APZ42_031664 Acetyl-CoA acetyltransferase, cytosolic, Daphnia magna

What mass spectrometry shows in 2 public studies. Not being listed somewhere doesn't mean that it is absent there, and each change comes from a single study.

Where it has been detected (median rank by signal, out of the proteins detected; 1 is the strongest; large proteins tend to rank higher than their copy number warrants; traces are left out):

gut — #260 of 5000 (1 study)
whole organism — #250 of 2300 (1 study)
whole body — #390 of 4400 (1 study)